**Inactive serine protease 39 (Prss39) in Mus musculus**

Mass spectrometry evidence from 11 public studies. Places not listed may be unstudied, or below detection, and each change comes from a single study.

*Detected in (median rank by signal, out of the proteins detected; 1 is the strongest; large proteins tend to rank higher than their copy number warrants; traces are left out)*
• sperm: no. 420 of 4200 (3 studies, 180 to 840)
• testis: no. 2000 of 5200 (5 studies, 970 to 3000)
• epididymal white adipose tissue: no. 2700 of 4400 (1 study)
• hippocampal neurons: no. 5000 of 8000 (1 study)

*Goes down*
• testes of adult mice; Mov10l1 conditional knockout vs littermate control: 70-fold (n=5)
• testis of six-week-old male C57 mice; NHWD870 (4 mg/kg, 3 weeks) vs untreated: 1.5-fold (n=3)